Title: FA 18:0;O

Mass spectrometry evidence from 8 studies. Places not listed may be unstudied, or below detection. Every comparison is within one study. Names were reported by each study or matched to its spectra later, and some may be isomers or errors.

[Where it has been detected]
* blood plasma (Homo sapiens); 1 study
* intestinal lumen (Homo sapiens); 1 study
* stool (Homo sapiens); 1 study
* blood serum (Homo sapiens); 1 study
* urine (Homo sapiens); 1 study
* brain (Mesocricetus auratus); 1 study
* cerebral cortex (Mus musculus); 1 study
* skeletal muscle (Mus musculus); 1 study
* lung (Mus musculus); 1 study
* lung (Mus musculus with Mycobacterium tuberculosis); 1 study
* blood serum (Rattus norvegicus); 1 study
* cultured cells (Trypanosoma brucei brucei); 1 study